Title: padi2 (Protein-arginine deiminase), Danio rerio

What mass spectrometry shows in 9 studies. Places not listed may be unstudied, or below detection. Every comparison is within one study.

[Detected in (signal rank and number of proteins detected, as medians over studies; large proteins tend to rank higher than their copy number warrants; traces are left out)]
- sperm [no. 620 of 4700 (1 study)]
- larva [no. 1100 of 6000 (1 study)]
- larval trunk [no. 1100 of 5700 (1 study)]
- embryo [no. 1000 of 4600 (2 studies, 800 to 1300)]
- endothelial cells [no. 1000 of 2000 (1 study)]
- eye [no. 1300 of 2700 (1 study)]
- liver [no. 2100 of 5200 (1 study)]
- atrium [no. 2100 of 5300 (1 study)]
- ventricle [no. 3100 of 5000 (1 study)]